DEAD-box ATP-dependent RNA helicase 38 (RH38), Arabidopsis thaliana

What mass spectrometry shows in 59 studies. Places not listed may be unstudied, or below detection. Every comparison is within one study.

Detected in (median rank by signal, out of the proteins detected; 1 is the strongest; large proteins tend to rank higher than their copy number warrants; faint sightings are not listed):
cell suspension culture: #490 of 4800 (1 study)
mature pollen: #470 of 3700 (1 study)
leaf epidermis: #700 of 3700 (1 study)
leaf epidermis (Arabidopsis thaliana with Fusarium graminearum): #840 of 3600 (1 study)
cultured cells: #870 of 3500 (3 studies, 600 to 1100)
whole plant: #1100 of 4600 (5 studies, 860 to 2200)
seedling: #1200 of 3900 (20 studies, middle half 920 to 1400)
root: #1600 of 5700 (6 studies, 1000 to 2000)
seed: #1400 of 4600 (2 studies, 690 to 2200)
leaf: #1200 of 3000 (9 studies, middle half 940 to 1700)
dry seed: #1600 of 2800 (1 study)
shoot: #2000 of 4400 (5 studies, 1300 to 2500)
seedling (Arabidopsis thaliana with Actinacidiphila bryophytorum): #1500 of 2400 (1 study)
seedling (Arabidopsis thaliana with Actinacidiphila cocklensis): #1600 of 2400 (1 study)
rosette: #2100 of 3800 (3 studies, 920 to 2200)

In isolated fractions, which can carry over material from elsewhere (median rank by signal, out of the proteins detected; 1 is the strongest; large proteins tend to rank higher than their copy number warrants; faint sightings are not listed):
cell suspension culture, soluble fraction: #380 of 6000 (1 study)
cotyledon, soluble fraction: #400 of 1800 (1 study)
cultured cells, clathrin-coated vesicles: #660 of 3400 (1 study)
chloroplasts: #770 of 3700 (1 study)
seed, monosomes: #1700 of 6300 (1 study)

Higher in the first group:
combined high light and chilling stress (72 h) vs control conditions, in Col-0, in rosette leaves of Arabidopsis thaliana Col-0 plants: 1.7× (n=3)
amiNAA10 knockdown vs wild type, in leaves of Arabidopsis thaliana: 1.8× (n=3)
pNHP1 line vs wild type, in leaves of 28-day-old Arabidopsis thaliana plants: 1.6× (n=3)

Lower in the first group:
72 h vs 48 h after imbibition, in seeds of Arabidopsis thaliana Col-0: 1.6× (n=3)
nitrogen starvation vs control with nitrogen, in atg5 knockout, in Arabidopsis thaliana plants: 2.2× (n=4)
nitrogen starvation vs control with nitrogen, in atg7 knockout, in Arabidopsis thaliana plants: 2.7× (n=4)

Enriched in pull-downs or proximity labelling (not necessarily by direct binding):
SWI3D-YFP pull-down vs YFP-only control, in anti-GFP pull-downs from three-week-old Arabidopsis thaliana plants: quantified only in SWI3D bait (n=3)